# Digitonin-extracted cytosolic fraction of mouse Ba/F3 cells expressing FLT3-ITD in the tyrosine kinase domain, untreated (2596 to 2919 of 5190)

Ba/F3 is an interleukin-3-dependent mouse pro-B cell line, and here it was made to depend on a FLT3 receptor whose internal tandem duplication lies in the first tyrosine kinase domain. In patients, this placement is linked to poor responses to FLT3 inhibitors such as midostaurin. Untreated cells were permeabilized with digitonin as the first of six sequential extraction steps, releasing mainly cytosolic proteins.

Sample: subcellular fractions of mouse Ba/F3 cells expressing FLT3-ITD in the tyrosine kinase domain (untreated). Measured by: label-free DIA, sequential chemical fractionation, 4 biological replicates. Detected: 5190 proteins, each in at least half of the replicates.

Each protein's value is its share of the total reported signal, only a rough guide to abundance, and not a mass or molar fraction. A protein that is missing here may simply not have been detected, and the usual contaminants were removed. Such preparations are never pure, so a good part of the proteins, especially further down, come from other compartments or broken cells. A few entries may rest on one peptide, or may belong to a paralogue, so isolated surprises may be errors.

Nrbp1 (Nuclear receptor-binding protein): 32 ppm, usual location: cytoplasm and cell cortex; Hmmr (Hyaluronan mediated motility receptor): 32 ppm, usual location: cell surface and cytoplasm; Bub1b (Mitotic checkpoint serine/threonine-protein kinase BUB1 beta): 32 ppm, usual location: cytoplasm and nucleus; Erlin1 (Erlin-1): 32 ppm, seen in 2 of 4, usual location: endoplasmic reticulum; Tigar (Fructose-2,6-bisphosphatase TIGAR): 32 ppm, usual location: cytoplasm and nucleus; Mob4 (MOB-like protein phocein): 32 ppm, usual location: cytoplasm and perinuclear region; Aatf (Protein AATF): 32 ppm, usual location: nucleus and nucleolus; Lrch1 (Leucine-rich repeat and calponin homology domain-containing protein 1): 32 ppm, usual location: cytoplasm; Zc3hc1 (Zinc finger C3HC-type protein 1): 32 ppm, usual location: nucleus; Ripk1 (Receptor-interacting serine/threonine-protein kinase 1): 32 ppm, usual location: cytoplasm and cell membrane; Pank4 (4'-phosphopantetheine phosphatase): 32 ppm, usual location: cytoplasm; Uqcrh (Cytochrome b-c1 complex subunit 6, mitochondrial): 32 ppm, usual location: mitochondrion; Tbl1x (F-box-like/WD repeat-containing protein TBL1X): 32 ppm, usual location: nucleus; Eea1 (Early endosome antigen 1): 32 ppm, usual location: cytoplasm and early endosome membrane; Dtd2 (D-aminoacyl-tRNA deacylase 2): 32 ppm, usual location: cytoplasm; Rbm17 (Splicing factor 45): 32 ppm, usual location: nucleus; Gpx4 (Phospholipid hydroperoxide glutathione peroxidase GPX4): 32 ppm, usual location: mitochondrion and cytoplasm; Mon2 (Protein MON2 homolog): 32 ppm, usual location: early endosome membrane; Pik3c3 (Phosphatidylinositol 3-kinase catalytic subunit type 3): 32 ppm, usual location: midbody and late endosome; Ubxn6 (UBX domain-containing protein 6): 32 ppm, usual location: cytoplasm and cytosol; Tango2 (Transport and Golgi organization 2 homolog): 32 ppm, usual location: cytoplasm and mitochondrion; Nup205: 32 ppm; Lhpp (Phospholysine phosphohistidine inorganic pyrophosphate phosphatase): 31 ppm, usual location: cytoplasm and nucleus; Pigt (GPI-anchor transamidase component PIGT): 31 ppm, seen in 2 of 4, usual location: endoplasmic reticulum; Mtmr1 (Phosphatidylinositol-3-phosphate phosphatase MTMR1): 31 ppm, usual location: cell membrane and cytoplasm; Ttc39c (Tetratricopeptide repeat protein 39C): 31 ppm.
Ltn1 (E3 ubiquitin-protein ligase listerin): 31 ppm, usual location: cytoplasm and cytosol; Hps1 (BLOC-3 complex member HPS1): 31 ppm; Ankrd52 (Serine/threonine-protein phosphatase 6 regulatory ankyrin repeat subunit C): 31 ppm; Wdr92: 31 ppm; Fut8 (Alpha-(1,6)-fucosyltransferase): 31 ppm, seen in 3 of 4, usual location: Golgi; Pcyt2 (Ethanolamine-phosphate cytidylyltransferase): 31 ppm; Rnasel (2-5A-dependent ribonuclease): 31 ppm, usual location: cytoplasm and mitochondrion; Srsf10 (Serine/arginine-rich splicing factor 10): 31 ppm, usual location: nucleus; Rassf1 (Ras association domain-containing protein 1): 31 ppm, seen in 3 of 4, usual location: cytoplasm and cytoskeleton; Cast (Calpastatin): 31 ppm; Prpf18 (Pre-mRNA-splicing factor 18): 31 ppm, usual location: nucleus; Arnt (Aryl hydrocarbon receptor nuclear translocator): 31 ppm, usual location: nucleus; Mycbp2 (E3 ubiquitin-protein ligase MYCBP2): 31 ppm, usual location: nucleus and cell projection; Wrnip1 (ATPase WRNIP1): 31 ppm, usual location: nucleus and cytoplasm; Med27 (Mediator of RNA polymerase II transcription subunit 27): 31 ppm, usual location: nucleus; Etfa (Electron transfer flavoprotein subunit alpha, mitochondrial): 31 ppm, usual location: mitochondrion; Fhod1 (FH1/FH2 domain-containing protein 1): 31 ppm, usual location: cytoplasm and cytosol; Aagab (Alpha- and gamma-adaptin-binding protein p34): 31 ppm, usual location: cytoplasm and cytosol; Crnkl1 (Crooked neck-like protein 1): 31 ppm, usual location: nucleus; Cuedc2 (CUE domain-containing protein 2): 31 ppm, usual location: cytoplasm and nucleus; Cenpe (Centromere-associated protein E): 31 ppm, usual location: cytoplasm and cytoskeleton; Ascc1 (Activating signal cointegrator 1 complex subunit 1): 31 ppm, usual location: nucleus; Nol6 (Nucleolar protein 6): 31 ppm, seen in 3 of 4, usual location: nucleus and nucleolus; Cstf2t (Cleavage stimulation factor subunit 2 tau variant): 31 ppm, usual location: nucleus; Ascc3 (Activating signal cointegrator 1 complex subunit 3): 31 ppm, usual location: nucleus and cytoplasm; Vps11 (Vacuolar protein sorting-associated protein 11 homolog): 31 ppm, usual location: late endosome membrane and lysosome.
Casp1 (Caspase-1): 31 ppm, usual location: cytoplasm and cell membrane; Rpp40 (Ribonuclease P protein subunit p40): 31 ppm, usual location: nucleus and nucleolus; Dnm3 (Dynamin-3): 31 ppm, usual location: cytoplasm and cytoskeleton; Cggbp1 (CGG triplet repeat-binding protein 1): 31 ppm, usual location: nucleus; Pstpip1 (Proline-serine-threonine phosphatase-interacting protein 1): 31 ppm, usual location: cytoplasm and perinuclear region; Denr (Density-regulated protein): 31 ppm, usual location: cytoplasm; Bclaf1 (Bcl-2-associated transcription factor 1): 31 ppm, usual location: cytoplasm and nucleus; Cln5 (Bis(monoacylglycero)phosphate synthase CLN5): 31 ppm, seen in 3 of 4, usual location: lysosome and membrane; Pstpip2 (Proline-serine-threonine phosphatase-interacting protein 2): 31 ppm, usual location: cytoplasm and membrane; Eed (Polycomb protein EED): 31 ppm, usual location: nucleus and chromosome; Asb3 (Ankyrin repeat and SOCS box protein 3): 31 ppm, seen in 3 of 4, usual location: cytoplasm; Ctu2 (Cytoplasmic tRNA 2-thiolation protein 2): 31 ppm, usual location: cytoplasm; Prkrip1 (PRKR-interacting protein 1): 31 ppm, usual location: nucleus and nucleolus; Tfam (Transcription factor A, mitochondrial): 31 ppm, seen in 3 of 4, usual location: mitochondrion and nucleus; Smg8 (Nonsense-mediated mRNA decay factor SMG8): 31 ppm; Cdc37l1 (Hsp90 co-chaperone Cdc37-like 1): 31 ppm, usual location: cytoplasm; Mettl6 (tRNA N(3)-cytidine methyltransferase METTL6): 31 ppm, usual location: cytoplasm and nucleus; Poglut1 (Protein O-glucosyltransferase 1): 30 ppm, usual location: endoplasmic reticulum; Knop1 (Lysine-rich nucleolar protein 1): 30 ppm, usual location: nucleus and nucleolus; Sbf1 (Myotubularin-related protein 5): 30 ppm, usual location: cytoplasm and perinuclear region; Glmp (Glycosylated lysosomal membrane protein): 30 ppm, usual location: lysosome; Snap47 (Synaptosomal-associated protein 47): 30 ppm, usual location: endomembrane system and cytoplasm; Sec14l2 (SEC14-like protein 2): 30 ppm, usual location: cytoplasm and nucleus; Ccdc93 (Coiled-coil domain-containing protein 93): 30 ppm, usual location: early endosome; Usb1 (U6 snRNA phosphodiesterase 1): 30 ppm, usual location: nucleus; Ten1 (CST complex subunit TEN1): 30 ppm, usual location: nucleus and chromosome.
Crot (Peroxisomal carnitine O-octanoyltransferase): 30 ppm, usual location: peroxisome; H6pd (GDH/6PGL endoplasmic bifunctional protein): 30 ppm, usual location: endoplasmic reticulum; N6amt1: 30 ppm; Ppil3 (Peptidyl-prolyl cis-trans isomerase-like 3): 30 ppm; Ppwd1 (Peptidylprolyl isomerase domain and WD repeat-containing protein 1): 30 ppm, usual location: nucleus; Uprt (Uracil phosphoribosyltransferase homolog): 30 ppm, usual location: cytoplasm and nucleus; Manba (Beta-mannosidase): 30 ppm, seen in 3 of 4, usual location: lysosome; Ccz1 (Vacuolar fusion protein CCZ1 homolog): 30 ppm, usual location: lysosome; Vps39 (Vam6/Vps39-like protein): 30 ppm, usual location: cytoplasm and lysosome; Bag1 (BAG family molecular chaperone regulator 1): 30 ppm, usual location: nucleus and cytoplasm; Ppfia1: 30 ppm; Cep170 (Centrosomal protein of 170 kDa): 30 ppm, usual location: cytoplasm and cytoskeleton; Ccdc50 (Coiled-coil domain-containing protein 50): 30 ppm, usual location: cytoplasm; Mlh1 (DNA mismatch repair protein Mlh1): 30 ppm, usual location: nucleus and chromosome; Cops7b (COP9 signalosome complex subunit 7b): 30 ppm, usual location: cytoplasm and nucleus; Pus3 (tRNA pseudouridine(38/39) synthase): 30 ppm, usual location: nucleus; Pop7 (Ribonuclease P protein subunit p20): 30 ppm, usual location: nucleus and nucleolus; Wdr70 (WD repeat-containing protein 70): 30 ppm; Prcp (Lysosomal Pro-X carboxypeptidase): 30 ppm, usual location: lysosome; Tmem161b (Transmembrane protein 161B): 30 ppm, usual location: cell membrane; Egln1 (Egl nine homolog 1): 30 ppm, usual location: cytoplasm and nucleus; Commd7 (COMM domain-containing protein 7): 30 ppm, usual location: cytoplasmic vesicle; Nat9 (Alpha/beta-tubulin-N-acetyltransferase 9): 30 ppm; Ikbkg (NF-kappa-B essential modulator): 30 ppm, usual location: cytoplasm and nucleus; Elp6 (Elongator complex protein 6): 30 ppm, usual location: cytoplasm and nucleus; Strbp (Spermatid perinuclear RNA-binding protein): 30 ppm, usual location: cytoplasm and cytoskeleton.
Gmppa (Mannose-1-phosphate guanylyltransferase regulatory subunit alpha): 30 ppm, usual location: cytoplasm; Ythdf3 (YTH domain-containing family protein 3): 30 ppm, usual location: cytoplasm and cytosol; Ccnh (Cyclin-H): 30 ppm, usual location: nucleus; N4bp2: 30 ppm; Gmeb2 (Glucocorticoid modulatory element-binding protein 2): 30 ppm, usual location: nucleus and cytoplasm; Cdk7 (Cyclin-dependent kinase 7): 30 ppm, usual location: nucleus and cytoplasm; Runx1 (Runt-related transcription factor 1): 30 ppm, usual location: nucleus; Narf (Nuclear prelamin A recognition factor): 30 ppm, usual location: nucleus; Col4a3bp: 30 ppm; Vps33a (Vacuolar protein sorting-associated protein 33A): 30 ppm, usual location: cytoplasmic vesicle and late endosome membrane; Abhd4 ((Lyso)-N-acylphosphatidylethanolamine lipase): 30 ppm; Pdlim2 (PDZ and LIM domain protein 2): 30 ppm, usual location: cytoplasm and cytoskeleton; Tax1bp3 (Tax1-binding protein 3): 29 ppm, usual location: cytoplasm and nucleus; Nol12 (Nucleolar protein 12): 29 ppm, seen in 3 of 4, usual location: nucleus and nucleolus; Tsc22d4 (TSC22 domain family protein 4): 29 ppm, usual location: nucleus and cytoplasm; Znf593 (Zinc finger protein 593): 29 ppm, usual location: nucleus and nucleolus; Pdxp (Chronophin): 29 ppm, usual location: cytoplasm and cytosol; Prps1l1: 29 ppm, seen in 3 of 4; Skiv2l: 29 ppm; Nup98 (Nuclear pore complex protein Nup98-Nup96): 29 ppm, usual location: nucleus and nuclear pore complex; Ptpn21 (Tyrosine-protein phosphatase non-receptor type 21): 29 ppm, usual location: cytoplasm and cytoskeleton; Ppfibp1 (Liprin-beta-1): 29 ppm, usual location: cytoplasm and cell cortex; Ankzf1 (tRNA endonuclease ANKZF1): 29 ppm, usual location: cytoplasm; Hif1an (Hypoxia-inducible factor 1-alpha inhibitor): 29 ppm, usual location: nucleus and cytoplasm; Arfgap2 (ADP-ribosylation factor GTPase-activating protein 2): 29 ppm, usual location: cytoplasm and Golgi; Lrrfip2 (Leucine-rich repeat flightless-interacting protein 2): 29 ppm.
Fam45a: 29 ppm; Tut4 (Terminal uridylyltransferase 4): 29 ppm, usual location: nucleus and cytoplasm; Cmas (N-acylneuraminate cytidylyltransferase): 29 ppm, seen in 3 of 4, usual location: nucleus; Larp1b: 29 ppm; Dhx35: 29 ppm, seen in 3 of 4; Tmem9b (Transmembrane protein 9B): 29 ppm, seen in 3 of 4, usual location: lysosome and early endosome membrane; Phkb (Phosphorylase b kinase regulatory subunit beta): 29 ppm, usual location: cell membrane; Usp24 (Ubiquitin carboxyl-terminal hydrolase 24): 29 ppm; Lrch3 (DISP complex protein LRCH3): 29 ppm, usual location: cytoplasm; Nat2 (Arylamine N-acetyltransferase 2): 29 ppm, usual location: cytoplasm; Nop2 (28S rRNA (cytosine-C(5))-methyltransferase): 29 ppm, usual location: nucleus and nucleolus; Cnot9 (CCR4-NOT transcription complex subunit 9): 29 ppm, usual location: nucleus and cytoplasm; Dyrk1a (Dual specificity tyrosine-phosphorylation-regulated kinase 1A): 29 ppm, usual location: nucleus; Wdr37 (WD repeat-containing protein 37): 29 ppm, usual location: cytoplasm and nucleus; Tbc1d23 (TBC1 domain family member 23): 29 ppm, usual location: Golgi and cytoplasmic vesicle; Pcbd2 (Pterin-4-alpha-carbinolamine dehydratase 2): 29 ppm, seen in 3 of 4; Trim56 (E3 ubiquitin-protein ligase TRIM56): 29 ppm, usual location: cytoplasm; Aim2 (Interferon-inducible protein AIM2): 29 ppm, usual location: cytoplasm and inflammasome; Podxl (Podocalyxin): 29 ppm, usual location: apical cell membrane and cell projection; Vps16 (Vacuolar protein sorting-associated protein 16 homolog): 29 ppm, usual location: late endosome membrane and lysosome; Scfd1 (Sec1 family domain-containing protein 1): 29 ppm, usual location: cytoplasm and endoplasmic reticulum; Wdr91 (WD repeat-containing protein 91): 29 ppm, usual location: early endosome membrane and late endosome membrane; Eml3 (Echinoderm microtubule-associated protein-like 3): 29 ppm, usual location: cytoplasm and cytoskeleton; Pld3 (5'-3' exonuclease PLD3): 29 ppm, seen in 3 of 4, usual location: endoplasmic reticulum and lysosome; Nup188 (Nucleoporin NUP188): 29 ppm, usual location: nucleus and nuclear pore complex; Mocos (Molybdenum cofactor sulfurase): 29 ppm.
Rsl24d1 (Probable ribosome biogenesis protein RLP24): 29 ppm, seen in 3 of 4, usual location: nucleus and nucleolus; Mpp1 (55 kDa erythrocyte membrane protein): 29 ppm, usual location: cell membrane and cell projection; Smarcad1 (SWI/SNF-related matrix-associated actin-dependent regulator of chromatin subfamily A containing DEAD/H box 1): 29 ppm, usual location: nucleus and chromosome; Mbd3 (Methyl-CpG-binding domain protein 3): 29 ppm, usual location: nucleus and chromosome; Hgs (Hepatocyte growth factor-regulated tyrosine kinase substrate): 29 ppm, usual location: cytoplasm and early endosome membrane; Lrrk1 (Leucine-rich repeat serine/threonine-protein kinase 1): 29 ppm, usual location: cytoplasm and cell membrane; Trpv2 (Transient receptor potential cation channel subfamily V member 2): 29 ppm, usual location: cell membrane and cytoplasm; Vps28 (Vacuolar protein sorting-associated protein 28 homolog): 29 ppm, usual location: cell membrane and late endosome membrane; Bloc1s4 (Biogenesis of lysosome-related organelles complex 1 subunit 4): 29 ppm, usual location: cytoplasm; Prkra (Interferon-inducible double-stranded RNA-dependent protein kinase activator A): 28 ppm, usual location: cytoplasm and perinuclear region; Iqgap3: 28 ppm; Med9 (Mediator of RNA polymerase II transcription subunit 9): 28 ppm, usual location: nucleus; Uba5 (Ubiquitin-like modifier-activating enzyme 5): 28 ppm, usual location: cytoplasm and nucleus; Gtse1 (G2 and S phase-expressed protein 1): 28 ppm, usual location: cytoplasm and cytoskeleton; Rreb1 (Ras-responsive element-binding protein 1): 28 ppm, seen in 3 of 4, usual location: nucleus; Gga1 (ADP-ribosylation factor-binding protein GGA1): 28 ppm, usual location: Golgi and endosome membrane; Kdm3a (Lysine-specific demethylase 3A): 28 ppm, usual location: cytoplasm and nucleus; Kif13b: 28 ppm; Hemgn (Hemogen): 28 ppm, usual location: nucleus; R3hcc1l (Coiled-coil domain-containing protein R3HCC1L): 28 ppm; Stat2 (Signal transducer and activator of transcription 2): 28 ppm, usual location: cytoplasm and nucleus; Rad23a (UV excision repair protein RAD23 homolog A): 28 ppm, usual location: nucleus; Dctn6 (Dynactin subunit 6): 28 ppm, usual location: cytoplasm and cytoskeleton; Ifrd2 (Interferon-related developmental regulator 2): 28 ppm; Bag5 (BAG family molecular chaperone regulator 5): 28 ppm; Pak1ip1 (p21-activated protein kinase-interacting protein 1): 28 ppm, usual location: nucleus and nucleolus.
Haus1 (HAUS augmin-like complex subunit 1): 28 ppm, usual location: cytoplasm and cytoskeleton; Rnf31 (E3 ubiquitin-protein ligase RNF31): 28 ppm, usual location: cytoplasm; Rpap1 (RNA polymerase II-associated protein 1): 28 ppm, usual location: nucleus; Dhx30 (ATP-dependent RNA helicase DHX30): 28 ppm, usual location: cytoplasm and mitochondrion; Scpep1 (Retinoid-inducible serine carboxypeptidase): 28 ppm, seen in 3 of 4, usual location: secreted; Prkd2 (Serine/threonine-protein kinase D2): 28 ppm, usual location: cytoplasm and cell membrane; Fkbp15 (FK506-binding protein 15): 28 ppm, usual location: cytoplasm and cell projection; Frk (Tyrosine-protein kinase FRK): 28 ppm, usual location: cytoplasm and nucleus; Cacul1 (CDK2-associated and cullin domain-containing protein 1): 28 ppm; Pik3cb (Phosphatidylinositol 4,5-bisphosphate 3-kinase catalytic subunit beta isoform): 28 ppm, usual location: cytoplasm and nucleus; Dgkz (Diacylglycerol kinase zeta): 28 ppm, usual location: nucleus and cytoplasm; Pts (6-pyruvoyl tetrahydrobiopterin synthase): 28 ppm; Dennd4c (DENN domain-containing protein 4C): 28 ppm, usual location: cytoplasmic vesicle membrane and cell membrane; Nfyc (Nuclear transcription factor Y subunit gamma): 28 ppm, usual location: nucleus; Pym1 (Partner of Y14 and mago): 28 ppm, usual location: cytoplasm and nucleus; Adat2 (tRNA-specific adenosine deaminase 2): 28 ppm; Pus7l (Pseudouridylate synthase PUS7L): 28 ppm; 1600014C10Rik: 28 ppm; Stau1 (Double-stranded RNA-binding protein Staufen homolog 1): 28 ppm, usual location: cytoplasm and rough endoplasmic reticulum; Ksr1 (Kinase suppressor of Ras 1): 28 ppm, usual location: cytoplasm and membrane; Spata5: 28 ppm; Nelfcd (Negative elongation factor D): 28 ppm, usual location: nucleus; Dnajb6 (DnaJ homolog subfamily B member 6): 28 ppm, usual location: cytoplasm and perinuclear region; Noc4l (Nucleolar complex protein 4 homolog): 28 ppm, usual location: nucleus and nucleolus; Dnajc3 (DnaJ homolog subfamily C member 3): 28 ppm, seen in 3 of 4, usual location: endoplasmic reticulum; Tmed7: 28 ppm, seen in 3 of 4.
Mtr (Methionine synthase): 28 ppm, usual location: cytoplasm; Htt (Huntingtin): 28 ppm, usual location: cytoplasm and nucleus; Sik3 (Serine/threonine-protein kinase SIK3): 28 ppm, usual location: cytoplasm; Maea (E3 ubiquitin-protein transferase MAEA): 28 ppm, usual location: cytoplasm and nucleus; Shoc2 (Leucine-rich repeat protein SHOC-2): 28 ppm, usual location: cytoplasm and nucleus; Marf1 (Meiosis regulator and mRNA stability factor 1): 28 ppm, usual location: peroxisome; Trim9 (E3 ubiquitin-protein ligase TRIM9): 28 ppm, usual location: cytoplasm and cell projection; Toe1 (Target of EGR1 protein 1): 28 ppm, usual location: nucleus and nucleolus; Aplf (Aprataxin and PNK-like factor): 28 ppm, usual location: nucleus and chromosome; Elf1 (ETS-related transcription factor Elf-1): 28 ppm, usual location: nucleus; Synrg (Synergin gamma): 28 ppm, usual location: cytoplasm and cytosol; Ccdc6 (Coiled-coil domain-containing protein 6): 28 ppm, usual location: cytoplasm and cytoskeleton; Uri1 (Unconventional prefoldin RPB5 interactor): 28 ppm, usual location: nucleus and cytoplasm; Trim65 (E3 ubiquitin-protein ligase TRIM65): 28 ppm, usual location: cytoplasm; Med7 (Mediator of RNA polymerase II transcription subunit 7): 28 ppm, usual location: nucleus; Idua (Alpha-L-iduronidase): 28 ppm, seen in 3 of 4, usual location: lysosome; Sike1 (Suppressor of IKBKE 1): 28 ppm, usual location: cytoplasm; Asf1a (Histone chaperone ASF1A): 28 ppm, usual location: nucleus and chromosome; Nkap (NF-kappa-B-activating protein): 28 ppm, usual location: nucleus; Dimt1 (Dimethyladenosine transferase): 28 ppm, usual location: nucleus and nucleoplasm; Mrpl45 (Large ribosomal subunit protein mL45): 28 ppm, seen in 2 of 4, usual location: mitochondrion; Herc1: 28 ppm; Chka (Choline kinase alpha): 28 ppm, usual location: cytoplasm and cytosol; Med24 (Mediator of RNA polymerase II transcription subunit 24): 27 ppm, usual location: nucleus; Prmt6 (Protein arginine N-methyltransferase 6): 27 ppm, usual location: nucleus; Upf2 (Regulator of nonsense transcripts 2): 27 ppm, usual location: cytoplasm and perinuclear region.
Rbks (Ribokinase): 27 ppm, usual location: cytoplasm and nucleus; Elof1 (Transcription elongation factor 1 homolog): 27 ppm, usual location: nucleus and chromosome; Gins2 (DNA replication complex GINS protein PSF2): 27 ppm, usual location: nucleus and chromosome; Habp4 (Intracellular hyaluronan-binding protein 4): 27 ppm, seen in 3 of 4, usual location: nucleus and cytoplasm; Phactr4 (Phosphatase and actin regulator 4): 27 ppm, usual location: cytoplasm and cell projection; Ogfr (Opioid growth factor receptor): 27 ppm, usual location: cytoplasm and nucleus; Gnpda2 (Glucosamine-6-phosphate deaminase 2): 27 ppm, usual location: cytoplasm; Rilpl2 (RILP-like protein 2): 27 ppm, usual location: cytoplasm and cytosol; Atg2b (Autophagy-related protein 2 homolog B): 27 ppm, usual location: preautophagosomal structure membrane and lipid droplet; Pctp (Phosphatidylcholine transfer protein): 27 ppm, usual location: cytoplasm; Pnkp (Bifunctional polynucleotide phosphatase/kinase): 27 ppm, usual location: nucleus; Cog8 (Conserved oligomeric Golgi complex subunit 8): 27 ppm, usual location: Golgi; Lipa (Lysosomal acid lipase/cholesteryl ester hydrolase): 27 ppm, usual location: lysosome; Fli1 (Friend leukemia integration 1 transcription factor): 27 ppm, usual location: nucleus; Gosr1 (Golgi SNAP receptor complex member 1): 27 ppm, seen in 3 of 4, usual location: Golgi; Hells (Lymphocyte-specific helicase): 27 ppm, usual location: nucleus; Scamp3 (Secretory carrier-associated membrane protein 3): 27 ppm, usual location: membrane; Taok2 (Serine/threonine-protein kinase TAO2): 27 ppm, usual location: cytoplasmic vesicle membrane and cytoplasm; Cul4b (Cullin-4B): 27 ppm, usual location: cytoplasm and nucleus; Pofut2 (GDP-fucose protein O-fucosyltransferase 2): 27 ppm, usual location: endoplasmic reticulum and Golgi; Rrp1 (Ribosomal RNA processing protein 1 homolog A): 27 ppm, usual location: nucleus and nucleolus; Brat1 (Integrator complex assembly factor BRAT1): 27 ppm, usual location: nucleus and cytoplasm; Arrb2 (Beta-arrestin-2): 27 ppm, usual location: cytoplasm and nucleus; Ncapd3 (Condensin-2 complex subunit D3): 27 ppm, usual location: nucleus; Ttn (Titin): 27 ppm, usual location: cytoplasm and nucleus; Dhx37: 27 ppm, seen in 3 of 4.
Phka2 (Phosphorylase b kinase regulatory subunit alpha, liver isoform): 27 ppm, usual location: cell membrane; Mcrip2 (MAPK regulated corepressor interacting protein 2): 27 ppm, usual location: cytoplasm and stress granule; Chek1 (Serine/threonine-protein kinase Chk1): 27 ppm, usual location: nucleus and chromosome; Acy3 (N-acyl-aromatic-L-amino acid amidohydrolase (carboxylate-forming)): 27 ppm, usual location: apical cell membrane and cytoplasm; Znrd1: 27 ppm; Clybl (Citramalyl-CoA lyase, mitochondrial): 27 ppm, seen in 3 of 4, usual location: mitochondrion; Utp14a (U3 small nucleolar RNA-associated protein 14 homolog A): 27 ppm, usual location: nucleus and nucleolus; Lage3 (EKC/KEOPS complex subunit Lage3): 27 ppm, usual location: cytoplasm and nucleus; Kdm4a (Lysine-specific demethylase 4A): 27 ppm, usual location: nucleus; Lpp (Lipoma-preferred partner homolog): 27 ppm, usual location: nucleus and cytoplasm; Cdkn2aip (CDKN2A-interacting protein): 27 ppm, usual location: nucleus and nucleoplasm; Tdrd7 (Tudor domain-containing protein 7): 27 ppm, usual location: cytoplasm; Picalm (Phosphatidylinositol-binding clathrin assembly protein): 27 ppm, usual location: cell membrane and membrane; Pdzd8 (PDZ domain-containing protein 8): 27 ppm, seen in 3 of 4, usual location: endoplasmic reticulum; Ddx58: 27 ppm; Med8 (Mediator of RNA polymerase II transcription subunit 8): 27 ppm, usual location: nucleus; Tmco1 (Calcium load-activated calcium channel): 27 ppm, seen in 3 of 4, usual location: endoplasmic reticulum and Golgi; Crtc1 (CREB-regulated transcription coactivator 1): 26 ppm, usual location: cytoplasm and nucleus; Ptpra (Receptor-type tyrosine-protein phosphatase alpha): 26 ppm, usual location: cell membrane and cell junction; Suz12 (Polycomb protein Suz12): 26 ppm, usual location: nucleus and chromosome; Hnrnpa3 (Heterogeneous nuclear ribonucleoprotein A3): 26 ppm, usual location: nucleus; Micall1 (MICAL-like protein 1): 26 ppm, usual location: recycling endosome membrane and late endosome membrane; Abhd11 (sn-1-specific diacylglycerol lipase ABHD11): 26 ppm, seen in 2 of 4, usual location: mitochondrion; Ell (RNA polymerase II elongation factor ELL): 26 ppm, usual location: nucleus and cajal body; Dsn1 (Kinetochore-associated protein DSN1 homolog): 26 ppm, usual location: nucleus and chromosome; Lamtor3 (Ragulator complex protein LAMTOR3): 26 ppm, usual location: late endosome membrane.
Trappc11 (Trafficking protein particle complex subunit 11): 26 ppm, usual location: Golgi; Pan3 (PAN2-PAN3 deadenylation complex subunit Pan3): 26 ppm, usual location: cytoplasm and p-body; Zwint (Outer kinetochore KNL1 complex subunit ZWINT): 26 ppm, usual location: nucleus and chromosome; Rpl39 (Large ribosomal subunit protein eL39): 26 ppm, usual location: cytoplasm; Trip11: 26 ppm; Osbpl3 (Oxysterol-binding protein-related protein 3): 26 ppm, usual location: endoplasmic reticulum and cytoplasm; Eloa (Elongin-A): 26 ppm, usual location: nucleus; Tcf25 (Ribosome quality control complex subunit TCF25): 26 ppm, usual location: nucleus and cytoplasm; Ccna2 (Cyclin-A2): 26 ppm, usual location: nucleus and cytoplasm; Ift22 (Intraflagellar transport protein 22 homolog): 26 ppm, usual location: cell projection and cilium; Ptpre (Receptor-type tyrosine-protein phosphatase epsilon): 26 ppm, usual location: cell membrane and cytoplasm; Bcl10 (B-cell lymphoma/leukemia 10): 26 ppm, usual location: cytoplasm and membrane raft; Jak1 (Tyrosine-protein kinase JAK1): 26 ppm, usual location: endomembrane system; Polr3a: 26 ppm; Ppip5k2 (Inositol hexakisphosphate and diphosphoinositol-pentakisphosphate kinase 2): 26 ppm, usual location: cytoplasm and cytosol; Polr2g (DNA-directed RNA polymerase II subunit RPB7): 26 ppm, usual location: nucleus; Lamp1 (Lysosome-associated membrane glycoprotein 1): 26 ppm, usual location: lysosome and endosome membrane; Ssh3 (Protein phosphatase Slingshot homolog 3): 26 ppm, usual location: cytoplasm and cytoskeleton; Txnrd3 (Thioredoxin reductase 3): 26 ppm, usual location: cytoplasm and nucleus; Ube2r2 (Ubiquitin-conjugating enzyme E2 R2): 26 ppm; Fcho1 (F-BAR domain only protein 1): 26 ppm, usual location: membrane and clathrin-coated pit; Fgd3 (FYVE, RhoGEF and PH domain-containing protein 3): 26 ppm, usual location: cytoplasm and cytoskeleton; Ppp1r9b (Neurabin-2): 26 ppm, usual location: cytoplasm and cytoskeleton; Ngdn (Neuroguidin): 26 ppm, usual location: nucleus and nucleolus; Nrf1 (Nuclear respiratory factor 1): 26 ppm, usual location: nucleus; Abraxas1 (BRCA1-A complex subunit Abraxas 1): 26 ppm, seen in 3 of 4, usual location: nucleus.
Nab2 (NGFI-A-binding protein 2): 26 ppm, usual location: nucleus; Rrp9 (U3 small nucleolar RNA-interacting protein 2): 26 ppm, usual location: nucleus and nucleolus; Rabgap1 (Rab GTPase-activating protein 1): 26 ppm, usual location: cytoplasm and cytosol; Cnot7 (CCR4-NOT transcription complex subunit 7): 26 ppm, usual location: nucleus and cytoplasm; Klhdc4 (Kelch domain-containing protein 4): 26 ppm; Acadm (Medium-chain specific acyl-CoA dehydrogenase, mitochondrial): 26 ppm, seen in 3 of 4, usual location: mitochondrion; Polr3b (DNA-directed RNA polymerase III subunit RPC2): 26 ppm, usual location: nucleus and cytoplasm; Gltp (Glycolipid transfer protein): 26 ppm, usual location: cytoplasm; Pwp2 (Periodic tryptophan protein 2 homolog): 26 ppm, seen in 3 of 4, usual location: nucleus and nucleolus; Frem1 (FRAS1-related extracellular matrix protein 1): 26 ppm, usual location: secreted and extracellular space; Tbc1d25 (TBC1 domain family member 25): 26 ppm, usual location: cytoplasm and cytoplasmic vesicle; Arsa (Arylsulfatase A): 26 ppm, seen in 3 of 4, usual location: endoplasmic reticulum and lysosome.